# SUCLA2 (Succinate--CoA ligase [ADP-forming] subunit beta, mitochondrial) in Homo sapiens (entries 1 to 268 of 1072)

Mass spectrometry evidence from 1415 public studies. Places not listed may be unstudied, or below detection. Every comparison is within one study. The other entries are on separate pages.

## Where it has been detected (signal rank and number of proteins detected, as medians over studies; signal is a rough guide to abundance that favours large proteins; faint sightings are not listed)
left atrium	#160 of 5300 (1 study)
metastatic pancreatic ductal adenocarcinoma tumor	#190 of 7000 (1 study)
right atrium	#170 of 5200 (2 studies, 150 to 190)
hippocampal graft (Homo sapiens with Mus musculus)	#220 of 7600 (1 study)
soleus muscle	#180 of 4700 (2 studies, 170 to 190)
left ventricle	#200 of 5000 (5 studies, 110 to 340)
right atrial appendage	#180 of 3900 (1 study)
left ventricle myocardium	#150 of 2700 (3 studies, 150 to 220)
kidney tubulointerstitium	#270 of 6800 (1 study)
right ventricle myocardium	#180 of 2600 (1 study)
synovial membrane	#310 of 7000 (1 study)
heart left ventricle	#210 of 3100 (5 studies, 67 to 290)
premotor cortex	#230 of 3700 (1 study)
proximal tubular epithelial cells	#300 of 6400 (1 study)
interventricular septum	#280 of 5400 (1 study)
sensorimotor cortex	#220 of 3200 (1 study)
temporal cortex	#270 of 4800 (2 studies, 240 to 310)
occipital artery	#260 of 4200 (1 study)
N/TERT-1 keratinocytes	#330 of 6900 (1 study)
RMG-1 cells	#210 of 2500 (1 study)
iPSC-derived cardioids	#280 of 4600 (1 study)
cerebral cortex	#320 of 5500 (5 studies, 160 to 560)
TT cells	#390 of 8100 (1 study)
BT12 cells	#220 of 2400 (1 study)
SW1463 cells	#420 of 8600 (1 study)
jejunal enterocytes	#360 of 6200 (1 study)
valve interstitial cells	#400 of 7600 (1 study)
middle temporal gyrus	#260 of 3200 (1 study)
kidney tubules	#340 of 5000 (1 study)
myocardium	#260 of 2800 (1 study)
U1 cells (Homo sapiens with Human immunodeficiency virus 1)	#390 of 6400 (1 study)
iPSC-derived neuronal cells	#430 of 7600 (1 study)
skeletal muscle	#230 of 2100 (17 studies, middle half 200 to 300)
mesangial cells	#420 of 6800 (1 study)
parietal cortex	#310 of 3700 (1 study)
patient-derived tumoroids	#420 of 6600 (1 study)
HLE-B3 cells	#350 of 4600 (1 study)
hippocampus	#340 of 4100 (4 studies, 110 to 550)
2-cell embryo	#410 of 6100 (1 study)
germinal vesicle oocytes	#410 of 6000 (1 study)
KCNR cells	#500 of 8700 (1 study)
temporal artery	#350 of 4200 (1 study)
substantia nigra	#310 of 3200 (4 studies, 180 to 490)
kidney cortex	#370 of 4600 (2 studies, 230 to 510)
HaCaT cells (Homo sapiens with Human alphaherpesvirus 1)	#410 of 5800 (1 study)
293T cells (Homo sapiens with Severe acute respiratory syndrome coronavirus 2)	#480 of 7600 (1 study)
dorsolateral prefrontal cortex	#290 of 2800 (1 study)
occipital cortex	#340 of 3800 (1 study)
MUTZ-3 cells	#360 of 4200 (1 study)
brainstem	#360 of 4000 (1 study)
bladder cancer cell lines	#400 of 4900 (1 study)
olfactory bulb	#320 of 3000 (2 studies, 300 to 330)
dentate gyrus	#400 of 4900 (1 study)
skeletal muscle fibers	#270 of 2200 (7 studies, 110 to 450)
MAST109 cells	#540 of 8700 (1 study)
SU.86.86 cells	#520 of 7900 (1 study)
differentiated neural progenitor cells	#460 of 5900 (1 study)
type 2 skeletal muscle fibers	#260 of 1900 (1 study)
heart	#300 of 2400 (6 studies, 190 to 570)
cerebellum	#380 of 3700 (5 studies, 160 to 600)
induced neurons	#480 of 5900 (5 studies, 330 to 2000)
temporal lobe	#390 of 3800 (1 study)
type 1 skeletal muscle fibers	#280 of 1900 (1 study)
iPSC-derived retinal pigment epithelium	#550 of 7600 (1 study)
left atrial appendage	#300 of 2200 (1 study)
retinal pigment epithelium	#540 of 7100 (1 study)
entorhinal cortex	#460 of 4800 (1 study)
astrocytes (Homo sapiens with Human immunodeficiency virus 1 with Severe acute respiratory syndrome coronavirus 2)	#500 of 5600 (1 study)
Mast97 cells	#620 of 8700 (1 study)
Purkinje cells	#390 of 3400 (1 study)
pericytes	#540 of 6500 (1 study)
SW1990 cells	#560 of 7000 (1 study)
pancreatic neuroendocrine neoplasm	#570 of 7000 (1 study)
brain	#470 of 4700 (5 studies, 280 to 800)
OKF6/TERT1 cells	#440 of 4100 (1 study)
iPSC-derived dopaminergic neurons	#640 of 8800 (1 study)
muscle-tendon tissue	#380 of 3000 (1 study)
MCF7 and T47D cells	#600 of 7400 (1 study)
skin tumor	#560 of 6500 (1 study)
jejunal enteroids	#580 of 6700 (1 study)
jejunal mucosa	#570 of 6400 (1 study)
fibroblasts (Homo sapiens with Human betaherpesvirus 5)	#590 of 6900 (1 study)
prefrontal cortex	#290 of 1600 (3 studies, 130 to 1100)
iPSC-derived neural cells	#650 of 8300 (1 study)
lymphoma cell lines	#690 of 9100 (1 study)
KYSE-270 cells	#660 of 8300 (1 study)
thoracic aorta	#600 of 6800 (1 study)
Huh7 cells (Homo sapiens with MERS coronavirus)	#600 of 6900 (1 study)
LS180 cells	#770 of 11000 (1 study)
astrocytes (Homo sapiens with Severe acute respiratory syndrome coronavirus 2)	#550 of 5600 (1 study)
iPSC-derived cardiac cells	#610 of 6800 (1 study)
stem cell-derived cardiomyocyte aggregates	#470 of 4000 (1 study)
SiHa cells (Homo sapiens with Human papillomavirus type 16)	#470 of 3900 (1 study)
osteoblasts	#640 of 7100 (1 study)
iPSC-derived midbrain dopaminergic neurons	#620 of 6800 (2 studies, 590 to 660)
mammary epithelial and breast cancer cell lines	#500 of 4300 (1 study)
adipocytes	#470 of 3700 (2 studies, 280 to 650)
sperm	#390 of 2600 (9 studies, middle half 340 to 490)
OE19 cells	#440 of 3200 (1 study)
retina	#500 of 4100 (2 studies, 410 to 590)
blastocyst	#600 of 5800 (1 study)
tumor	#620 of 6200 (1 study)
differentiated neurons	#450 of 3200 (1 study)
stem cell-derived cerebral organoids	#600 of 5600 (1 study)
gastric cancer cell lines	#690 of 7500 (1 study)
CA1 region of hippocampus	#580 of 5300 (1 study)
frontal cortex	#480 of 3500 (6 studies, 300 to 850)
pheochromocytoma cells	#490 of 3600 (1 study)
hepatic stellate cells	#660 of 6400 (1 study)
low-grade serous ovarian carcinoma cell lines	#610 of 5500 (1 study)
CHME3 cells	#510 of 3800 (1 study)
pancreatic β-like cell spheroids	#400 of 2400 (1 study)
KM12C cells	#680 of 6800 (1 study)
IGROV1 cells	#600 of 5200 (1 study)
neurons	#630 of 5800 (1 study)
midbrain organoids	#550 of 4400 (2 studies, 540 to 560)
cultured breast cell line	#690 of 6900 (1 study)
A375R cells	#630 of 5600 (1 study)
adipose tissue mast cells	#460 of 3000 (1 study)
skin mast cells	#460 of 2900 (1 study)
liver spheroids	#520 of 3700 (2 studies, 420 to 620)
testis	#650 of 5700 (1 study)
THP-1 macrophages (Homo sapiens with Vaccinia virus)	#740 of 7200 (1 study)
motor cortex	#480 of 3000 (1 study)
amygdala	#360 of 1700 (1 study)
cervical squamous cell carcinoma cells	#690 of 6300 (1 study)
nasal epithelium ALI culture (Homo sapiens with Severe acute respiratory syndrome coronavirus 2)	#570 of 4300 (1 study)
craniopharyngioma	#530 of 3600 (1 study)
cardiac microtissue	#510 of 3300 (1 study)
Huh7 cells (Homo sapiens with SARS coronavirus)	#710 of 6500 (1 study)
CD34+ hematopoietic stem/progenitor cells	#740 of 7000 (1 study)
oocytes	#390 of 1900 (1 study)
SNU-C5 cells (Homo sapiens with Escherichia coli)	#850 of 9100 (1 study)
pericytes (Homo sapiens with Human immunodeficiency virus 1 with Severe acute respiratory syndrome coronavirus 2)	#730 of 6500 (1 study)
pericytes (Homo sapiens with Severe acute respiratory syndrome coronavirus 2)	#740 of 6500 (1 study)
nasal epithelium ALI culture	#600 of 4300 (1 study)
MEL202 R625G-DEG cells	#820 of 7900 (1 study)
KM12SM cells	#770 of 6700 (1 study)
kidney	#490 of 2700 (10 studies, middle half 340 to 620)
HFFF-TERT fibroblasts	#790 of 6900 (2 studies, 590 to 990)
SF188 cells	#500 of 2800 (1 study)
SNU-C5 cells	#860 of 8000 (1 study)
T2 cells	#660 of 4700 (1 study)
KURAMOCHI cells	#690 of 5100 (1 study)
GSC456 glioblastoma stem cells	#810 of 7000 (1 study)
mammary xenograft tumor (Homo sapiens with Mus musculus)	#880 of 8100 (1 study)
HFFF-TERT fibroblasts (Homo sapiens with Vaccinia virus)	#810 of 6900 (2 studies, 590 to 1000)
gingival fibroblasts (Homo sapiens with Human alphaherpesvirus 1)	#700 of 5200 (1 study)
peripheral blood mononuclear cells	#760 of 5900 (5 studies, 470 to 1500)
ReN-derived astrocytes	#480 of 2300 (1 study)
esophagus	#760 of 5800 (3 studies, 630 to 1500)
iPSC-derived cardiomyocytes	#670 of 4600 (8 studies, middle half 330 to 1200)
astrocytes	#620 of 4000 (3 studies, 470 to 1200)
colorectal cancer organoids	#670 of 4600 (4 studies, 410 to 1300)
skin-derived mast cells	#640 of 4100 (1 study)
LM3 cells	#730 of 5300 (1 study)
ML-2 cells	#760 of 5800 (1 study)
Flp-In T-REx 293 cells	#920 of 8300 (1 study)
WM239A cells	#850 of 7200 (1 study)
pancreatic duct-like organoids	#720 of 5200 (2 studies, 680 to 760)
trophectoderm-like cells	#940 of 8600 (1 study)
double-positive cells	#780 of 5800 (1 study)
giant cell tumor of bone cells	#860 of 7000 (1 study)
NALM-6 cells	#930 of 8100 (1 study)
enteroids	#820 of 6300 (1 study)
cortical organoids	#720 of 4900 (4 studies, 390 to 1400)
GP2d cells	#820 of 6200 (1 study)
leukemic stem/progenitor cells	#920 of 7800 (1 study)
HepG2 cells	#800 of 6000 (20 studies, middle half 660 to 1400)
cardiac organoids	#750 of 5200 (2 studies, 710 to 790)
adrenal gland	#830 of 6300 (3 studies, 800 to 1700)
peripheral blood AML blasts	#780 of 5500 (1 study)
vertebra bone marrow	#770 of 5400 (1 study)
Caco-2 cells (Homo sapiens with Severe acute respiratory syndrome coronavirus 2)	#740 of 5100 (4 studies, 560 to 1200)
CD4+CCR6+ T cells	#740 of 5000 (1 study)
SEM cells	#950 of 8100 (1 study)
ovarian carcinoma	#700 of 4400 (1 study)
cerebellar cortex	#410 of 1500 (1 study)
293T cells	#780 of 5400 (2 studies, 440 to 1100)
PLB-985 cells	#820 of 5900 (1 study)
terminal ileum	#420 of 1500 (1 study)
lung adenocarcinoma cells	#900 of 7100 (2 studies, 490 to 1300)
Calu-3 cells (Homo sapiens with Severe acute respiratory syndrome coronavirus 2)	#920 of 7400 (4 studies, 760 to 1400)
perirhinal cortex	#750 of 4900 (1 study)
SCC13 cells	#710 of 4400 (1 study)
paraganglioma	#630 of 3500 (1 study)
OCI-Ly1 cells	#960 of 7900 (1 study)
colon goblet cells	#890 of 6800 (1 study)
Caco-2 cells	#750 of 4900 (6 studies, 420 to 1300)
Ewing sarcoma xenograft tumors (Homo sapiens with Mus musculus)	#810 of 5600 (1 study)
HSMM-C3 cells	#700 of 4100 (1 study)
KM12L4a cells	#820 of 5600 (1 study)
breast	#840 of 5900 (3 studies, 500 to 1700)
mobilized peripheral blood CD34+ cells	#1000 of 8300 (1 study)
Merkel cell carcinoma xenograft tumor (Homo sapiens with Mus musculus)	#1100 of 11000 (1 study)
OVCAR-8 cells	#860 of 6000 (3 studies, 780 to 1600)
kidney tubular epithelial cells	#1100 of 9200 (1 study)
urothelial cells	#960 of 7500 (1 study)
brown adipocytes	#610 of 3100 (1 study)
Calu-3 cells	#960 of 7400 (2 studies, 570 to 1300)
induced hepatocytes	#850 of 5900 (1 study)
endometrium	#700 of 4000 (1 study)
HFFF-TERT fibroblasts (Homo sapiens with Human betaherpesvirus 5)	#940 of 7000 (2 studies, 630 to 1200)
liver metastasis	#940 of 7000 (1 study)
glioma stem cells	#940 of 7000 (3 studies, 830 to 1400)
nasal mucosa	#710 of 4000 (1 study)
AML cells	#860 of 5800 (4 studies, 760 to 2700)
pancreas	#760 of 4500 (5 studies, 680 to 1500)
peripheral blood leukemia cells	#850 of 5600 (3 studies, 800 to 880)
white matter	#510 of 2000 (6 studies, 310 to 750)
embryoid bodies	#970 of 7200 (1 study)
T24 cells	#860 of 5700 (3 studies, 780 to 2600)
SK-N-BE(2) cells	#930 of 6600 (2 studies, 480 to 1400)
iPSC-derived neurons	#940 of 6800 (6 studies, 460 to 2400)
OECM-1 cells	#940 of 6700 (1 study)
ovarian clear cell carcinoma cells	#900 of 6100 (1 study)
AML blasts	#880 of 5800 (2 studies, 800 to 950)
PNT1A cells	#850 of 5300 (1 study)
prostate	#800 of 4700 (2 studies, 700 to 890)
iPSC-derived cortical neurons	#870 of 5500 (2 studies, 350 to 1400)
patient-derived glioblastoma cells	#750 of 4100 (1 study)
LGG275 astrocytoma cells	#860 of 5300 (1 study)
NB1 cells	#1100 of 8300 (2 studies, 580 to 1600)
pancreatic stellate cells	#770 of 4200 (1 study)
pancreatic tumor	#850 of 5100 (4 studies, 670 to 1100)
osteosarcoma cells	#1000 of 7100 (1 study)
glioblastoma stem cells	#650 of 2900 (2 studies, 440 to 850)
CD4+ CAR-T cells	#860 of 5100 (1 study)
HL-60 cells	#880 of 5400 (5 studies, 480 to 1200)
MDA-MB-435 cells	#540 of 2000 (1 study)
VL-17A cells	#940 of 6100 (1 study)
prostate cancer cells	#1000 of 7100 (3 studies, 370 to 1100)
NCI-H23 cells	#900 of 5400 (2 studies, 620 to 1200)
D283 Med cells	#1200 of 9600 (1 study)
iPSC-derived microglia	#850 of 4800 (4 studies, 410 to 1200)
Ishikawa cells	#900 of 5400 (2 studies, 530 to 1300)
placental villi (Homo sapiens with Zika virus)	#700 of 3200 (1 study)
urothelial cells (Homo sapiens with BK polyomavirus)	#1100 of 7500 (1 study)
renal proximal tubular epithelial cells (Homo sapiens with BK polyomavirus)	#1100 of 7500 (1 study)
1BR3-hTERT cells	#1100 of 7400 (1 study)
renal proximal tubular epithelial cells	#1100 of 7500 (1 study)
AMO-1 cells	#790 of 3900 (2 studies, 480 to 1100)
neuroepithelial stem cells	#710 of 3200 (1 study)
colon submucosa/wall	#690 of 3000 (1 study)
CuFi-5 cells	#760 of 3700 (1 study)
cancer-associated fibroblasts	#1000 of 6700 (2 studies, 870 to 1200)
JeKo-1 cells	#940 of 5500 (1 study)
MNT-1 cells	#960 of 5800 (2 studies, 720 to 1200)
iPSC-derived astrocytes	#1000 of 6800 (4 studies, 190 to 1500)
LX-2 cells	#1100 of 7300 (2 studies, 840 to 1300)
SW480 and SW620 cells	#770 of 3700 (1 study)
memory T cells	#950 of 5500 (1 study)
chronic lymphocytic leukemia cells	#790 of 3800 (3 studies, 720 to 990)
A2780 cells	#1100 of 7300 (3 studies, 1000 to 1900)
embryonic stem cells	#1100 of 7100 (6 studies, 840 to 2100)
colon	#840 of 4300 (9 studies, middle half 780 to 930)
thyroid gland	#810 of 4000 (3 studies, 780 to 1200)
hTERT RPE-1 cells	#1100 of 7100 (3 studies, 630 to 2200)
SaOS-2 cells	#1100 of 7000 (1 study)
RH36 cells	#840 of 4300 (1 study)
BE(2)-C cells	#950 of 5400 (2 studies, 870 to 1000)
low-grade serous ovarian cancer cells	#760 of 3400 (1 study)
colorectal tumor	#830 of 4000 (5 studies, 720 to 1500)
cultured cancer cells	#1200 of 8300 (1 study)
NB4 cells	#920 of 4900 (2 studies, 890 to 940)
BT-20 cells	#1000 of 6000 (2 studies, 680 to 1400)
ovarian tumor	#1100 of 7300 (3 studies, 910 to 2000)
QH cells	#790 of 3500 (1 study)